Proteome of post-mortem human brain cortex from donors without COVID-19 (1 to 273 of 5469)

Cerebral cortex was collected at autopsy from deceased donors with no history of COVID-19, who served as controls for a study of brain tissue from people who had the disease. Proteins were extracted from formalin-fixed tissue and measured by label-free data-independent mass spectrometry.

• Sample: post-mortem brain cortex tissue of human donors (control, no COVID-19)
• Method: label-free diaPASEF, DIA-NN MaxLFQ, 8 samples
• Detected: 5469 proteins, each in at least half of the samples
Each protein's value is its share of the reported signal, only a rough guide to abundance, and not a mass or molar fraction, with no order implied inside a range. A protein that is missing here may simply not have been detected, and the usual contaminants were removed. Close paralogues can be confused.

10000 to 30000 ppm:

| gene | accession | name |
| --- | --- | --- |
| H3-7 | Q5TEC6 | Histone H3-7 |
| NEFL | P07196 | Neurofilament light polypeptide |
| PKM | P14618 | Pyruvate kinase PKM |

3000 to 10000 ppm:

| gene | accession | protein |
| --- | --- | --- |
| ACTB/ACTG1 | P60709 | Actin, cytoplasmic 1 |
| ALDOA | P04075 | Fructose-bisphosphate aldolase A |
| ATP1A3 | P13637 | Sodium/potassium-transporting ATPase subunit alpha-3 |
| ATP5F1A | P25705 | ATP synthase F(1) complex subunit alpha, mitochondrial |
| ATP5F1B | P06576 | ATP synthase F(1) complex subunit beta, mitochondrial |
| CALM1/CALM2/CALM3 | P0DP23 | Calmodulin-1 |
| CKB | P12277 | Creatine kinase B-type |
| CNP | P09543 | 2',3'-cyclic-nucleotide 3'-phosphodiesterase |
| DPYSL2 | Q16555 | Dihydropyrimidinase-related protein 2 |
| GAPDH | P04406 | Glyceraldehyde-3-phosphate dehydrogenase |
| GFAP | P14136 | Glial fibrillary acidic protein |
| GNAO1 | P09471 | Guanine nucleotide-binding protein G(o) subunit alpha |
| GPI | P06744 | Glucose-6-phosphate isomerase |
| H2AX/H2AC21 | P16104 | Histone H2AX |
| H2BC1 | Q96A08 | Histone H2B type 1-A |
| H4C1 | P62805 | Histone H4 |
| HAPLN2 | Q9GZV7 | Hyaluronan and proteoglycan link protein 2 |
| HBA1 | P69905 | Hemoglobin subunit alpha |
| HBB | P68871 | Hemoglobin subunit beta |
| HSPA8 | P11142 | Heat shock cognate 71 kDa protein |
| HSPE1 | P61604 | 10 kDa heat shock protein, mitochondrial |
| LDHA | P00338 | L-lactate dehydrogenase A chain |
| LDHB | P07195 | L-lactate dehydrogenase B chain |
| MAP1LC3A | Q9H492 | Microtubule-associated protein 1 light chain 3 alpha |
| MBP | P02686 | Myelin basic protein |
| MDH1 | P40925 | Malate dehydrogenase, cytoplasmic |
| MOG | Q16653 | Myelin-oligodendrocyte glycoprotein |
| NCAM1 | P13591 | Neural cell adhesion molecule 1 |
| NEFM | P07197 | Neurofilament medium polypeptide |
| PEBP1 | P30086 | Phosphatidylethanolamine-binding protein 1 |
| PLP1 | P60201 | Myelin proteolipid protein |
| POTEI/ACTB/ACTG1/… | P0CG38 | POTE ankyrin domain family member I |
| PPIA | P62937 | Peptidyl-prolyl cis-trans isomerase A |
| PRDX1 | Q06830 | Peroxiredoxin-1 |
| PRDX6 | P30041 | Peroxiredoxin-6 |
| RPS27A | P62979 | Ubiquitin-ribosomal protein eS31 fusion protein |
| SLC25A5/SLC25A4/SLC25A6 | P05141 | ADP/ATP translocase 2 |
| SPTBN1 | Q01082 | Spectrin beta chain, non-erythrocytic 1 |
| STXBP1 | P61764 | Syntaxin-binding protein 1 |
| THY1 | P04216 | Thy-1 membrane glycoprotein |
| TPI1 | P60174 | Triosephosphate isomerase |
| TUBA1A/TUBA1C | Q71U36 | Tubulin alpha-1A chain |
| TUBA3C/TUBA3D/TUBA3E/… | P0DPH7 | Tubulin alpha-3C chain |
| TUBA4A | P68366 | Tubulin alpha-4A chain |
| TUBAL3/TUBA4A/TUBA8 | A6NHL2 | Tubulin alpha chain-like 3 |
| UCHL1 | P09936 | Ubiquitin carboxyl-terminal hydrolase isozyme L1 |
| VAMP1/VAMP2 | P23763 | Vesicle-associated membrane protein 1 |

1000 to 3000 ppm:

| gene | protein id | protein name |
| --- | --- | --- |
| ACO2 | Q99798 | Aconitate hydratase, mitochondrial |
| ACTBL2 | Q562R1 | Beta-actin-like protein 2 |
| ACTG2/ACTA1 | P63267 | Actin, gamma-enteric smooth muscle |
| ALB | P02768 | Albumin |
| ALDOC | P09972 | Fructose-bisphosphate aldolase C |
| ANXA5 | P08758 | Annexin A5 |
| ANXA6 | P08133 | Annexin A6 |
| AP2S1 | P53680 | AP-2 complex subunit sigma |
| ARF3/ARF1 | P61204 | ADP-ribosylation factor 3 |
| ATP1A1 | P05023 | Sodium/potassium-transporting ATPase subunit alpha-1 |
| ATP1A2 | P50993 | Sodium/potassium-transporting ATPase subunit alpha-2 |
| ATP1B1 | P05026 | Sodium/potassium-transporting ATPase subunit beta-1 |
| ATP2B1 | P20020 | Plasma membrane calcium-transporting ATPase 1 |
| ATP5F1C | P36542 | ATP synthase F(1) complex subunit gamma, mitochondrial |
| ATP5MF | P56134 | ATP synthase F(0) complex subunit f, mitochondrial |
| ATP5PB | P24539 | ATP synthase peripheral stalk subunit b, mitochondrial |
| ATP5PO | P48047 | ATP synthase peripheral stalk subunit OSCP, mitochondrial |
| ATP6V1A | P38606 | V-type proton ATPase catalytic subunit A |
| ATP6V1B1/ATP6V1B2 | P15313 | V-type proton ATPase subunit B, kidney isoform |
| BCAN | Q96GW7 | Brevican core protein |
| BSG | P35613 | Basigin |
| CAMK2A | Q9UQM7 | Calcium/calmodulin-dependent protein kinase type II subunit alpha |
| CBR1 | P16152 | Carbonyl reductase [NADPH] 1 |
| CFL1 | P23528 | Cofilin-1 |
| CKMT1A | P12532 | Creatine kinase U-type, mitochondrial |
| CLTC | Q00610 | Clathrin heavy chain 1 |
| CLTCL1/CLTC | P53675 | Clathrin heavy chain 2 |
| CNTN1 | Q12860 | Contactin-1 |
| COX4I1 | P13073 | Cytochrome c oxidase subunit 4 isoform 1, mitochondrial |
| COX5A | P20674 | Cytochrome c oxidase subunit 5A, mitochondrial |
| COX6C | P09669 | Cytochrome c oxidase subunit 6C |
| CRMP1 | Q14194 | Dihydropyrimidinase-related protein 1 |
| CRYAB | P02511 | Alpha-crystallin B chain |
| CRYM | Q14894 | Ketimine reductase mu-crystallin |
| CS | O75390 | Citrate synthase, mitochondrial |
| CTSD | P07339 | Cathepsin D |
| CYB5R3 | P00387 | NADH-cytochrome b5 reductase 3 |
| DDAH1 | O94760 | N(G),N(G)-dimethylarginine dimethylaminohydrolase 1 |
| DLST | P36957 | Dihydrolipoyllysine-residue succinyltransferase component of 2-oxoglutarate dehydrogenase complex, mitochondrial |
| DNM1 | Q05193 | Dynamin-1 |
| DNM3 | Q9UQ16 | Dynamin-3 |
| EEF1A2 | Q05639 | Elongation factor 1-alpha 2 |
| ENO1 | P06733 | Alpha-enolase |
| ENO2 | P09104 | Gamma-enolase |
| FABP3 | P05413 | Fatty acid-binding protein, heart |
| FABP5 | Q01469 | Fatty acid-binding protein 5 |
| FTH1 | P02794 | Ferritin heavy chain |
| FTL | P02792 | Ferritin light chain |
| GDI1 | P31150 | Rab GDP dissociation inhibitor alpha |
| GLUD1/GLUD2 | P00367 | Glutamate dehydrogenase 1, mitochondrial |
| GLUL | P15104 | Glutamine synthetase |
| GNB1 | P62873 | Guanine nucleotide-binding protein G(I)/G(S)/G(T) subunit beta-1 |
| GOT1 | P17174 | Aspartate aminotransferase, cytoplasmic |
| GOT2 | P00505 | Aspartate aminotransferase, mitochondrial |
| GPM6A | P51674 | Neuronal membrane glycoprotein M6-a |
| GSN | P06396 | Gelsolin |
| H2AC21 | Q8IUE6 | Histone H2A type 2-B |
| H3C1/H3-3A/H3-4/… | P68431 | Histone H3.1 |
| HINT1 | P49773 | Adenosine 5'-monophosphoramidase HINT1 |
| HK1 | P19367 | Hexokinase-1 |
| HNRNPA2B1 | P22626 | Heterogeneous nuclear ribonucleoproteins A2/B1 |
| HPCAL1/NCALD/HPCA | P37235 | Hippocalcin-like protein 1 |
| HSP90AA1 | P07900 | Heat shock protein HSP 90-alpha |
| HSP90AB1 | P08238 | Heat shock protein HSP 90-beta |
| HSPA1A/HSPA1B | P0DMV8 | Heat shock 70 kDa protein 1A |
| HSPA1L | P34931 | Heat shock 70 kDa protein 1-like |
| HSPD1 | P10809 | 60 kDa heat shock protein, mitochondrial |
| IGSF8 | Q969P0 | Immunoglobulin superfamily member 8 |
| INA | Q16352 | Alpha-internexin |
| MAG | P20916 | Myelin-associated glycoprotein |
| MAP1B | P46821 | Microtubule-associated protein 1B |
| MAPK1 | P28482 | Mitogen-activated protein kinase 1 |
| MDH2 | P40926 | Malate dehydrogenase, mitochondrial |
| MIF | P14174 | Macrophage migration inhibitory factor |
| MT-CO2 | P00403 | Cytochrome c oxidase subunit 2 |
| NDUFA13 | Q9P0J0 | NADH dehydrogenase [ubiquinone] 1 alpha subcomplex subunit 13 |
| NDUFC2 | O95298 | NADH dehydrogenase [ubiquinone] 1 subunit C2 |
| NEFH | P12036 | Neurofilament heavy polypeptide |
| NFASC | O94856 | Neurofascin |
| NPTN | Q9Y639 | Neuroplastin |
| NSF | P46459 | Vesicle-fusing ATPase |
| OMG | P23515 | Oligodendrocyte-myelin glycoprotein |
| PALM | O75781 | Paralemmin-1 |
| PARK7 | Q99497 | Parkinson disease protein 7 |
| PDHA1 | P08559 | Pyruvate dehydrogenase E1 component subunit alpha, somatic form, mitochondrial |
| PGAM2/PGAM1 | P15259 | Phosphoglycerate mutase 2 |
| PGK1 | P00558 | Phosphoglycerate kinase 1 |
| PIN1 | Q13526 | Peptidyl-prolyl cis-trans isomerase NIMA-interacting 1 |
| PMP2 | P02689 | Myelin P2 protein |
| PPP3CA | Q08209 | Protein phosphatase 3 catalytic subunit alpha |
| PRDX2 | P32119 | Peroxiredoxin-2 |
| PRDX3 | P30048 | Thioredoxin-dependent peroxide reductase, mitochondrial |
| PRDX5 | P30044 | Peroxiredoxin-5, mitochondrial |
| PSAP | P07602 | Prosaposin |
| RABL3 | Q5HYI8 | Rab-like protein 3 |
| RHOB | P62745 | Rho-related GTP-binding protein RhoB |
| RHOC/RHOA | P08134 | Rho-related GTP-binding protein RhoC |
| RTN3 | O95197 | Reticulon-3 |
| S100B | P04271 | Protein S100-B |
| SLC25A18/SLC25A22 | Q9H1K4 | Mitochondrial glutamate carrier 2 |
| SLC25A4 | P12235 | ADP/ATP translocase 1 |
| SNAP25 | P60880 | Synaptosomal-associated protein 25 |
| SOD1 | P00441 | Superoxide dismutase [Cu-Zn] |
| SOD2 | P04179 | Superoxide dismutase [Mn], mitochondrial |
| SPTAN1 | Q13813 | Spectrin alpha chain, non-erythrocytic 1 |
| STX1A | Q16623 | Syntaxin-1A |
| STX1B | P61266 | Syntaxin-1B |
| SYN1 | P17600 | Synapsin-1 |
| SYN2 | Q92777 | Synapsin-2 |
| TAGLN3 | Q9UI15 | Transgelin-3 |
| TKT | P29401 | Transketolase |
| TNR | Q92752 | Tenascin-R |
| TPM3 | P06753 | Tropomyosin alpha-3 chain |
| TRAP1 | Q12931 | Heat shock protein 75 kDa, mitochondrial |
| TUBB2A | Q13885 | Tubulin beta-2A chain |
| TUBB3 | Q13509 | Tubulin beta-3 chain |
| UQCRC1 | P31930 | Cytochrome b-c1 complex subunit 1, mitochondrial |
| VCAN | P13611 | Versican core protein |
| VDAC1 | P21796 | Non-selective voltage-gated ion channel VDAC1 |
| VDAC2 | P45880 | Non-selective voltage-gated ion channel VDAC2 |
| VSNL1 | P62760 | Visinin-like protein 1 |
| YWHAB | P31946 | 14-3-3 protein beta/alpha |
| YWHAE | P62258 | 14-3-3 protein epsilon |
| YWHAG | P61981 | 14-3-3 protein gamma |
| YWHAZ | P63104 | 14-3-3 protein zeta/delta |

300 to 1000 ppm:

| gene name | accession | description |
| --- | --- | --- |
| ABAT | P80404 | 4-aminobutyrate aminotransferase, mitochondrial |
| ACAT1 | P24752 | Acetyl-CoA acetyltransferase, mitochondrial |
| ALDH2 | P05091 | Aldehyde dehydrogenase, mitochondrial |
| ALDH5A1 | P51649 | Succinate-semialdehyde dehydrogenase, mitochondrial |
| AP2M1 | Q96CW1 | AP-2 complex subunit mu |
| ATP1B2 | P14415 | Sodium/potassium-transporting ATPase subunit beta-2 |
| ATP5F1E | P56381 | ATP synthase F(1) complex subunit epsilon, mitochondrial |
| ATP5PD | O75947 | ATP synthase peripheral stalk subunit d, mitochondrial |
| ATP6V0A1 | Q93050 | V-type proton ATPase 116 kDa subunit a 1 |
| ATP6V0D1 | P61421 | V-type proton ATPase subunit d 1 |
| ATP6V1B2 | P21281 | V-type proton ATPase subunit B, brain isoform |
| ATP6V1E1 | P36543 | V-type proton ATPase subunit E 1 |
| CADM2 | Q8N3J6 | Cell adhesion molecule 2 |
| CBR3 | O75828 | Carbonyl reductase [NADPH] 3 |
| CD59 | P13987 | CD59 glycoprotein |
| CISD1 | Q9NZ45 | CDGSH iron-sulfur domain-containing protein 1 |
| CORO1A | P31146 | Coronin-1A |
| COX7A2 | P14406 | Cytochrome c oxidase subunit 7A2, mitochondrial |
| CYC1 | P08574 | Cytochrome c1, heme protein, mitochondrial |
| CYCS | P99999 | Cytochrome c |
| DLAT | P10515 | Dihydrolipoyllysine-residue acetyltransferase component of pyruvate dehydrogenase complex, mitochondrial |
| DNM1L | O00429 | Dynamin-1-like protein |
| DPYSL3 | Q14195 | Dihydropyrimidinase-related protein 3 |
| DYNC1H1 | Q14204 | Cytoplasmic dynein 1 heavy chain 1 |
| EEF1G | P26641 | Elongation factor 1-gamma |
| EPB41L3 | Q9Y2J2 | Band 4.1-like protein 3 |
| FABP7 | O15540 | Fatty acid-binding protein, brain |
| FSCN1 | Q16658 | Fascin |
| GATD3 | P0DPI2 | Glutamine amidotransferase-like class 1 domain-containing protein 3, mitochondrial |
| GDA | Q9Y2T3 | Guanine deaminase |
| GNAI1 | P63096 | Guanine nucleotide-binding protein G(i) subunit alpha-1 |
| GNG2 | P59768 | Guanine nucleotide-binding protein G(I)/G(S)/G(O) subunit gamma-2 |
| GRK2 | P25098 | Beta-adrenergic receptor kinase 1 |
| H1-0 | P07305 | Histone H1.0 |
| H1-2 | P16403 | Histone H1.2 |
| H2BC12/H2BC12L | O60814 | Histone H2B type 1-K |
| HAGH | Q16775 | Hydroxyacylglutathione hydrolase, mitochondrial |
| HAPLN1 | P10915 | Hyaluronan and proteoglycan link protein 1 |
| HPRT1 | P00492 | Hypoxanthine-guanine phosphoribosyltransferase |
| IDH2 | P48735 | Isocitrate dehydrogenase [NADP], mitochondrial |
| IDH3A | P50213 | Isocitrate dehydrogenase [NAD] subunit alpha, mitochondrial |
| IMPA1 | P29218 | Inositol monophosphatase 1 |
| LAMP2 | P13473 | Lysosome-associated membrane glycoprotein 2 |
| LANCL1 | O43813 | Glutathione S-transferase LANCL1 |
| LGALS1 | P09382 | Galectin-1 |
| LY6H | O94772 | Lymphocyte antigen 6H |
| MAOB | P27338 | Amine oxidase [flavin-containing] B |
| MTCH2 | Q9Y6C9 | Mitochondrial carrier homolog 2 |
| NAPB | Q9H115 | Beta-soluble NSF attachment protein |
| NCAN | O14594 | Neurocan core protein |
| NCDN | Q9UBB6 | Neurochondrin |
| NDUFS1 | P28331 | NADH-ubiquinone oxidoreductase 75 kDa subunit, mitochondrial |
| NDUFS2 | O75306 | NADH dehydrogenase [ubiquinone] iron-sulfur protein 2, mitochondrial |
| NDUFS4 | O43181 | NADH dehydrogenase [ubiquinone] iron-sulfur protein 4, mitochondrial |
| NECAP1 | Q8NC96 | Adaptin ear-binding coat-associated protein 1 |
| NME1 | P15531 | Nucleoside diphosphate kinase A |
| OTUB1 | Q96FW1 | Ubiquitin thioesterase OTUB1 |
| PACSIN1 | Q9BY11 | Protein kinase C and casein kinase substrate in neurons protein 1 |
| PAFAH1B1 | P43034 | Platelet-activating factor acetylhydrolase IB subunit beta |
| PCMT1 | P22061 | Protein-L-isoaspartate(D-aspartate) O-methyltransferase |
| PEA15 | Q15121 | Astrocytic phosphoprotein PEA-15 |
| PFN2 | P35080 | Profilin-2 |
| PGAM1 | P18669 | Phosphoglycerate mutase 1 |
| PGRMC1 | O00264 | Membrane-associated progesterone receptor component 1 |
| PHGDH | O43175 | D-3-phosphoglycerate dehydrogenase |
| PPP3R1 | P63098 | Calcineurin subunit B type 1 |
| PTPRF | P10586 | Receptor-type tyrosine-protein phosphatase F |
| PURA | Q00577 | Transcriptional activator protein Pur-alpha |
| PYGB | P11216 | Glycogen phosphorylase, brain form |
| QDPR | P09417 | Dihydropteridine reductase |
| RAB10 | P61026 | Ras-related protein Rab-10 |
| RAB11B | Q15907 | Ras-related protein Rab-11B |
| RAB15 | P59190 | Ras-related protein Rab-15 |
| S100A6 | P06703 | Protein S100-A6 |
| S100A9 | P06702 | Protein S100-A9 |
| SCRN1 | Q12765 | Secernin-1 |
| SEPTIN5 | Q99719 | Septin-5 |
| SEPTIN7 | Q16181 | Septin-7 |
| SEPTIN8 | Q92599 | Septin-8 |
| SIRT2 | Q8IXJ6 | NAD-dependent protein deacetylase sirtuin-2 |
| SLC17A7 | Q9P2U7 | Vesicular glutamate transporter 1 |
| SLC1A2 | P43004 | Excitatory amino acid transporter 2 |
| SLC1A3 | P43003 | Excitatory amino acid transporter 1 |
| SLC25A11 | Q02978 | Mitochondrial 2-oxoglutarate/malate carrier protein |
| SLC25A3 | Q00325 | Solute carrier family 25 member 3 |
| SLC2A3 | P11169 | Solute carrier family 2, facilitated glucose transporter member 3 |
| SNCG | O76070 | Gamma-synuclein |
| SRI | P30626 | Sorcin |
| STMN1 | P16949 | Stathmin |
| SYP | P08247 | Synaptophysin |
| TMOD2 | Q9NZR1 | Tropomodulin-2 |
| TPPP | O94811 | Tubulin polymerization-promoting protein |
| TUBB | P07437 | Tubulin beta chain |
| TUBB4A | P04350 | Tubulin beta-4A chain |
| UQCRC2 | P22695 | Cytochrome b-c1 complex subunit 2, mitochondrial |
| UQCRQ | O14949 | Cytochrome b-c1 complex subunit 8 |
| VCP | P55072 | Transitional endoplasmic reticulum ATPase |
| YWHAH | Q04917 | 14-3-3 protein eta |

Neurofilament subunits, creatine kinase B, GFAP and myelin proteins such as MOG, PLP1 and CNP sit near the top, so neurons, astrocytes and white matter are all represented. Hemoglobin chains reflect blood left in the post-mortem tissue.